Ipo13 Importin-13 in Rattus norvegicus

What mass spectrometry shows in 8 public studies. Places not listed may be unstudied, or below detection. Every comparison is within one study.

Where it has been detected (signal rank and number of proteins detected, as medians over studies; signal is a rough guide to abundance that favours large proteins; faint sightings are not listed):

spermatids — no. 1400 of 4200 (1 study)
spermatocytes — no. 1600 of 4300 (1 study)
frontal cortex — no. 3200 of 6700 (1 study)
Sertoli cells — no. 3000 of 4400 (1 study)
testis — no. 3700 of 5600 (1 study)
cultured neuronal cells — no. 4100 of 6300 (1 study)
heart primordium — no. 4400 of 7200 (1 study)
primitive heart tube — no. 4500 of 7100 (1 study)
hippocampus — no. 5100 of 8500 (2 studies, 4700 to 5600)
INS-1E cells — no. 5700 of 10000 (1 study)

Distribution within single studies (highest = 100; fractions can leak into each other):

fractions of INS-1E cells: cytoplasm 100, whole 45, nucleus 7, membranes 6

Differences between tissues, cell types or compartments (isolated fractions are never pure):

cytoplasm vs total lysate — Rattus norvegicus INS-1E cells — 1.7-fold higher (n=3)